Pseudomonas aeruginosa PA14_48590 Methyltransferase domain-containing protein

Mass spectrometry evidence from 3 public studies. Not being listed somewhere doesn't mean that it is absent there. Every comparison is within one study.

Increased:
  6 h vs 1 h of growth [Pseudomonas aeruginosa PA14 liquid cultures]: 4.6x (n=4)
  10 h vs 1 h of growth [Pseudomonas aeruginosa PA14 liquid cultures]: 4.1x (n=4)

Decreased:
  SsoPox W263I lactonase vs inactive SsoPox 5A8 [Pseudomonas aeruginosa PA14 cultures]: 9.7x (n=4)
  GcL lactonase vs inactive SsoPox 5A8 [Pseudomonas aeruginosa PA14 cultures]: 12x (n=4)
  SsoPox W263I plus GcL lactonases vs inactive SsoPox 5A8 [Pseudomonas aeruginosa PA14 cultures]: 9.2x (n=4)
  10 µM calprotectin vs untreated [Pseudomonas aeruginosa PA14 cells grown in metal-replete chemically defined medium]: 4.4x (n=5)
  3 h vs 1 h of growth [Pseudomonas aeruginosa PA14 liquid cultures]: 3.2x (n=4)